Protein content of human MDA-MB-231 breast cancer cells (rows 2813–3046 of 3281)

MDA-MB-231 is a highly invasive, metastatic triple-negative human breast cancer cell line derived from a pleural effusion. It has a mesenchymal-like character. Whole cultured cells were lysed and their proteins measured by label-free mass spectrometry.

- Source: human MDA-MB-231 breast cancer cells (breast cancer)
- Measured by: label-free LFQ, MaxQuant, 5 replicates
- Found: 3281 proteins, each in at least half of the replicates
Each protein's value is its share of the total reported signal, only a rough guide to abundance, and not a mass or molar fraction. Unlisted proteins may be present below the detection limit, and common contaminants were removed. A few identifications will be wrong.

- TACC1 Transforming acidic coiled-coil-containing protein 1 — 22 ppm
- WTAP Pre-mRNA-splicing regulator WTAP — 22 ppm
- NUP160 Nuclear pore complex protein Nup160 — 22 ppm
- PPP1R8 Nuclear inhibitor of protein phosphatase 1 — 22 ppm
- FBXL18 F-box/LRR-repeat protein 18 — 22 ppm
- DNAJC10 DnaJ homolog subfamily C member 10 — 22 ppm
- GTF2H4 General transcription factor IIH subunit 4 — 22 ppm
- TGFB1I1 Transforming growth factor beta-1-induced transcript 1 protein — 22 ppm
- COMMD9 COMM domain-containing protein 9 — 22 ppm
- CSNK1D/CSNK1E Casein kinase I isoform delta — 22 ppm
- DIMT1 Dimethyladenosine transferase — 22 ppm
- RPF2 Ribosome production factor 2 homolog — 22 ppm
- LGALS8 Galectin-8 — 22 ppm
- PPP2R5E Serine/threonine-protein phosphatase 2A 56 kDa regulatory subunit epsilon isoform — 22 ppm
- DARS2 Aspartate--tRNA ligase, mitochondrial — 22 ppm
- NUDT19 Acyl-coenzyme A diphosphatase NUDT19 — 22 ppm
- PPM1F Protein phosphatase 1F — 22 ppm
- TAP2 Antigen peptide transporter 2 — 22 ppm
- CA12 Carbonic anhydrase 12 — 22 ppm
- ARHGAP5 Rho GTPase-activating protein 5 — 22 ppm
- MRPL58 Large ribosomal subunit protein mL62 — 22 ppm
- ASL Argininosuccinate lyase — 22 ppm
- PLCB3 1-phosphatidylinositol 4,5-bisphosphate phosphodiesterase beta-3 — 22 ppm
- HDAC6 Protein deacetylase HDAC6 — 22 ppm
- EPN2 Epsin-2 — 22 ppm
- MRPL52 Large ribosomal subunit protein mL52 — 22 ppm
- LMF2 Lipase maturation factor 2 — 22 ppm
- MRPL41 Large ribosomal subunit protein mL41 — 22 ppm
- LAMTOR3 Ragulator complex protein LAMTOR3 — 22 ppm
- SDF2 Stromal cell-derived factor 2 — 22 ppm
- AKAP8 A-kinase anchor protein 8 — 22 ppm
- AGO2 Protein argonaute-2 — 22 ppm
- UQCRQ Cytochrome b-c1 complex subunit 8 — 22 ppm
- TMA16 Translation machinery-associated protein 16 — 22 ppm
- ALG3 Dol-P-Man:Man(5)GlcNAc(2)-PP-Dol alpha-1,3-mannosyltransferase — 22 ppm
- CWF19L1 CWF19-like protein 1 — 22 ppm
- RRP1B Ribosomal RNA processing protein 1 homolog B — 22 ppm
- CDK5RAP3 CDK5 regulatory subunit-associated protein 3 — 22 ppm
- TMX4 Thioredoxin-related transmembrane protein 4 — 22 ppm
- COMMD10 COMM domain-containing protein 10 — 22 ppm
- MGST1 Microsomal glutathione S-transferase 1 — 22 ppm
- GBP2 Guanylate-binding protein 2 — 22 ppm
- CUX1 Protein CASP — 21 ppm
- ASH2L Set1/Ash2 histone methyltransferase complex subunit ASH2 — 21 ppm
- SNAPIN SNARE-associated protein Snapin — 21 ppm
- DNPEP Aspartyl aminopeptidase — 21 ppm
- ATXN3 Ataxin-3 — 21 ppm
- RB1 Retinoblastoma-associated protein — 21 ppm
- NUSAP1 Nucleolar and spindle-associated protein 1 — 21 ppm
- GOLT1B Vesicle transport protein GOT1B — 21 ppm
- METTL3 N(6)-adenosine-methyltransferase catalytic subunit METTL3 — 21 ppm
- ERCC6L DNA excision repair protein ERCC-6-like — 21 ppm
- SLC25A12 Electrogenic aspartate/glutamate antiporter SLC25A12, mitochondrial — 21 ppm
- STXBP1 Syntaxin-binding protein 1 — 21 ppm
- CYP51A1 Lanosterol 14-alpha demethylase — 21 ppm
- SP1 Transcription factor Sp1 — 21 ppm
- FCGRT IgG receptor FcRn large subunit p51 — 21 ppm
- EDIL3 EGF-like repeat and discoidin I-like domain-containing protein 3 — 21 ppm
- RNF14 E3 ubiquitin-protein ligase RNF14 — 21 ppm
- RSF1 Remodeling and spacing factor 1 — 21 ppm
- SLC27A4 Long-chain fatty acid transport protein 4 — 21 ppm
- LAMB3 Laminin subunit beta-3 — 21 ppm
- DOCK5 Dedicator of cytokinesis protein 5 — 21 ppm
- MTMR6 Phosphatidylinositol-3,5-bisphosphate 3-phosphatase MTMR6 — 21 ppm
- PHF3 PHD finger protein 3 — 21 ppm
- LPCAT4 Lysophospholipid acyltransferase LPCAT4 — 21 ppm
- ALG2 Alpha-1,3/1,6-mannosyltransferase ALG2 — 21 ppm
- C8orf33 UPF0488 protein C8orf33 — 21 ppm
- TAOK3 Serine/threonine-protein kinase TAO3 — 21 ppm
- STK4 Serine/threonine-protein kinase 4 — 21 ppm
- ABHD11 sn-1-specific diacylglycerol lipase ABHD11 — 21 ppm
- EHBP1 EH domain-binding protein 1 — 21 ppm
- TARS2 Threonine--tRNA ligase, mitochondrial — 21 ppm
- GRK2/GRK3 Beta-adrenergic receptor kinase 1 — 21 ppm
- SARG Specifically androgen-regulated gene protein — 21 ppm
- MIA3 Transport and Golgi organization protein 1 homolog — 21 ppm
- ERLEC1 Endoplasmic reticulum lectin 1 — 21 ppm
- PUM3 Pumilio homolog 3 — 21 ppm
- MOV10 Helicase MOV-10 — 20 ppm
- RABL3 Rab-like protein 3 — 20 ppm
- DERA Deoxyribose-phosphate aldolase — 20 ppm
- CDK2 Cyclin-dependent kinase 2 — 20 ppm
- PPIG Peptidyl-prolyl cis-trans isomerase G — 20 ppm
- MRPL46 Large ribosomal subunit protein mL46 — 20 ppm
- MTR Methionine synthase — 20 ppm
- VPS4A Vacuolar protein sorting-associated protein 4A — 20 ppm
- MYO1E Unconventional myosin-Ie — 20 ppm
- BPHL Serine hydrolase BPHL — 20 ppm
- ESAM Endothelial cell-selective adhesion molecule — 20 ppm
- TASOR Protein TASOR — 20 ppm
- SLC4A1AP Kanadaptin — 20 ppm
- MPC2 Mitochondrial pyruvate carrier 2 — 20 ppm
- SCYL2 SCY1-like protein 2 — 20 ppm
- EXOC3 Exocyst complex component 3 — 20 ppm
- MINPP1 Multiple inositol polyphosphate phosphatase 1 — 20 ppm
- BAK1 Bcl-2 homologous antagonist/killer — 20 ppm
- DHRS11 Dehydrogenase/reductase SDR family member 11 — 20 ppm
- ABCB10 ATP-binding cassette sub-family B member 10, mitochondrial — 20 ppm
- PALS1 Protein PALS1 — 20 ppm
- UAP1L1 UDP-N-acetylhexosamine pyrophosphorylase-like protein 1 — 20 ppm
- ILKAP Integrin-linked kinase-associated serine/threonine phosphatase 2C — 20 ppm
- B7Z2P6 Peroxisomal biogenesis factor 19 — 20 ppm
- NDUFAF4 NADH dehydrogenase [ubiquinone] 1 alpha subcomplex assembly factor 4 — 20 ppm
- COMMD1 COMM domain-containing protein 1 — 20 ppm
- FHOD1 FH1/FH2 domain-containing protein 1 — 20 ppm
- TSR2 Pre-rRNA-processing protein TSR2 homolog — 20 ppm
- GNA11 Guanine nucleotide-binding protein subunit alpha-11 — 20 ppm
- SELENOI Ethanolaminephosphotransferase 1 — 20 ppm
- USP19 Ubiquitin carboxyl-terminal hydrolase 19 — 19 ppm
- STAMBP STAM-binding protein — 19 ppm
- ABLIM1 Actin-binding LIM protein 1 — 19 ppm
- PDPR Pyruvate dehydrogenase phosphatase regulatory subunit, mitochondrial — 19 ppm
- PRKAA1 5'-AMP-activated protein kinase catalytic subunit alpha-1 — 19 ppm
- TSSC4 U5 small nuclear ribonucleoprotein TSSC4 — 19 ppm
- DIAPH3 Protein diaphanous homolog 3 — 19 ppm
- NELFB Negative elongation factor B — 19 ppm
- FAM76B Protein FAM76B — 19 ppm
- PUDP Pseudouridine-5'-phosphatase — 19 ppm
- RAB11FIP1 Rab11 family-interacting protein 1 — 19 ppm
- MAP2K3 Dual specificity mitogen-activated protein kinase kinase 3 — 19 ppm
- NUDT1 Oxidized purine nucleoside triphosphate hydrolase — 19 ppm
- UFL1 E3 UFM1-protein ligase 1 — 19 ppm
- FTSJ1 tRNA (cytidine(32)/guanosine(34)-2'-O)-methyltransferase — 19 ppm
- NEDD4 E3 ubiquitin-protein ligase NEDD4 — 19 ppm
- MPG DNA-3-methyladenine glycosylase — 19 ppm
- ARFGEF1 Brefeldin A-inhibited guanine nucleotide-exchange protein 1 — 19 ppm
- ASAP2 Arf-GAP with SH3 domain, ANK repeat and PH domain-containing protein 2 — 19 ppm
- SDAD1 Protein SDA1 homolog — 19 ppm
- RPP38 Ribonuclease P protein subunit p38 — 19 ppm
- OSBPL10 Oxysterol-binding protein-related protein 10 — 19 ppm
- VPS37C Vacuolar protein sorting-associated protein 37C — 18 ppm
- HEXA Beta-hexosaminidase subunit alpha — 18 ppm
- KAT7 Histone acetyltransferase KAT7 — 18 ppm
- SMYD5 Protein-lysine N-trimethyltransferase SMYD5 — 18 ppm
- TPMT Thiopurine S-methyltransferase — 18 ppm
- CPT2 Carnitine O-palmitoyltransferase 2, mitochondrial — 18 ppm
- FAHD1 Oxaloacetate tautomerase FAHD1, mitochondrial — 18 ppm
- KIF23 Kinesin-like protein KIF23 — 18 ppm
- TMEM209 Transmembrane protein 209 — 18 ppm
- RAB27B Ras-related protein Rab-27B — 18 ppm
- HMBS Porphobilinogen deaminase — 18 ppm
- NFS1 Cysteine desulfurase — 18 ppm
- CENPF Centromere protein F — 18 ppm
- PWP2 Periodic tryptophan protein 2 homolog — 18 ppm
- NDUFA10 NADH dehydrogenase [ubiquinone] 1 alpha subcomplex subunit 10, mitochondrial — 18 ppm
- CCDC43 Coiled-coil domain-containing protein 43 — 18 ppm
- QTRT1 Queuine tRNA-ribosyltransferase catalytic subunit 1 — 18 ppm
- ARHGAP35 Rho GTPase-activating protein 35 — 18 ppm
- MTA1 Metastasis-associated protein MTA1 — 18 ppm
- INPP4B Inositol polyphosphate 4-phosphatase type II — 18 ppm
- BRD4 Bromodomain-containing protein 4 — 18 ppm
- FLAD1 FAD synthase — 18 ppm
- pk Protein kinase — 18 ppm
- PXDN Peroxidasin homolog — 18 ppm
- LTN1 E3 ubiquitin-protein ligase listerin — 18 ppm
- COPS7A COP9 signalosome complex subunit 7a — 18 ppm
- NOL3 Nucleolar protein 3 — 17 ppm
- IPO8 Importin-8 — 17 ppm
- UBXN6 UBX domain-containing protein 6 — 17 ppm
- RIGI Antiviral innate immune response receptor RIG-I — 17 ppm
- ARAF Serine/threonine-protein kinase A-Raf — 17 ppm
- CKAP2 Cytoskeleton-associated protein 2 — 17 ppm
- ALG5 Dolichyl-phosphate beta-glucosyltransferase — 17 ppm
- PLXNA1 Plexin-A1 — 17 ppm
- TEX10 Testis-expressed protein 10 — 17 ppm
- INTS3 Integrator complex subunit 3 — 17 ppm
- XRCC1 DNA repair protein XRCC1 — 17 ppm
- DAB2IP Disabled homolog 2-interacting protein — 17 ppm
- HEATR3 HEAT repeat-containing protein 3 — 17 ppm
- DOCK9 Dedicator of cytokinesis protein 9 — 17 ppm
- LAMB1 Laminin subunit beta-1 — 17 ppm
- ERBIN Erbin — 17 ppm
- TRMT1L tRNA (guanine(27)-N(2))-dimethyltransferase — 17 ppm
- ANXA8L1 Annexin A8-like protein 1 — 17 ppm
- CDS2 Phosphatidate cytidylyltransferase 2 — 17 ppm
- ORC5 Origin recognition complex subunit 5 — 17 ppm
- OVCA2 Esterase OVCA2 — 17 ppm
- STXBP3 Syntaxin-binding protein 3 — 17 ppm
- RBM12B RNA-binding protein 12B — 17 ppm
- PIGK GPI-anchor transamidase — 17 ppm
- PNMA2 Paraneoplastic antigen Ma2 — 16 ppm
- ALAD Delta-aminolevulinic acid dehydratase — 16 ppm
- RBM47 RNA-binding protein 47 — 16 ppm
- THBD Thrombomodulin — 16 ppm
- KIF15 Kinesin-like protein KIF15 — 16 ppm
- COG1 Conserved oligomeric Golgi complex subunit 1 — 16 ppm
- MTCL2 Microtubule cross-linking factor 2 — 16 ppm
- KPNA1 Importin subunit alpha-5 — 16 ppm
- FKBP15 FK506-binding protein 15 — 16 ppm
- RIN1 Ras and Rab interactor 1 — 16 ppm
- UBR2 E3 ubiquitin-protein ligase UBR2 — 16 ppm
- NAA25 N-alpha-acetyltransferase 25, NatB auxiliary subunit — 16 ppm
- ARFRP1 ADP-ribosylation factor-related protein 1 — 16 ppm
- WASHC4 WASH complex subunit 4 — 16 ppm
- ABCB7 Iron-sulfur clusters transporter ABCB7, mitochondrial — 16 ppm
- FADD FAS-associated death domain protein — 16 ppm
- CHMP7 Charged multivesicular body protein 7 — 16 ppm
- TGFBI Transforming growth factor-beta-induced protein ig-h3 — 16 ppm
- RHOT2 Mitochondrial Rho GTPase 2 — 16 ppm
- GBA1 Lysosomal acid glucosylceramidase — 16 ppm
- TTC19 Tetratricopeptide repeat protein 19, mitochondrial — 16 ppm
- MYO9B Unconventional myosin-IXb — 16 ppm
- RICTOR Rapamycin-insensitive companion of mTOR — 16 ppm
- PRXL2A Peroxiredoxin-like 2A — 15 ppm
- NOL10 Nucleolar protein 10 — 15 ppm
- STAT5B Signal transducer and activator of transcription 5B — 15 ppm
- USP11 Ubiquitin carboxyl-terminal hydrolase 11 — 15 ppm
- CPSF7 Cleavage and polyadenylation specificity factor subunit 7 — 15 ppm
- STX8 Syntaxin-8 — 15 ppm
- THOC2 THO complex subunit 2 — 15 ppm
- AGPAT1 1-acyl-sn-glycerol-3-phosphate acyltransferase alpha — 15 ppm
- MRPL28 Large ribosomal subunit protein bL28m — 15 ppm
- AGL Glycogen debranching enzyme — 15 ppm
- LIG1 DNA ligase 1 — 15 ppm
- ABHD12 Lysophosphatidylserine lipase ABHD12 — 15 ppm
- AK3 GTP:AMP phosphotransferase AK3, mitochondrial — 15 ppm
- STK3 Serine/threonine-protein kinase 3 — 15 ppm
- CDC23 Cell division cycle protein 23 homolog — 15 ppm
- TBC1D9B TBC1 domain family member 9B — 15 ppm
- MAD1L1 Mitotic spindle assembly checkpoint protein MAD1 — 15 ppm
- ARFGEF2 Brefeldin A-inhibited guanine nucleotide-exchange protein 2 — 15 ppm
- ERMP1 Endoplasmic reticulum metallopeptidase 1 — 15 ppm
- HS2ST1 Heparan sulfate 2-O-sulfotransferase 1 — 15 ppm
- RNF113A/RNF113B E3 ubiquitin-protein ligase RNF113A — 15 ppm
- PPIC Peptidyl-prolyl cis-trans isomerase C — 15 ppm
- GNL2 Nucleolar GTP-binding protein 2 — 15 ppm
- TRIM47 E3 ubiquitin-protein ligase TRIM47 — 15 ppm
- TUBGCP2 Gamma-tubulin complex component 2 — 15 ppm
- VAC14 Protein VAC14 homolog — 15 ppm
- NELFCD Negative elongation factor C/D — 15 ppm
- GNPAT Dihydroxyacetone phosphate acyltransferase — 15 ppm
- THOC6 THO complex subunit 6 — 15 ppm
- ATG16L1 Autophagy-related protein 16-1 — 14 ppm
- ARAP1 Arf-GAP with Rho-GAP domain, ANK repeat and PH domain-containing protein 1 — 14 ppm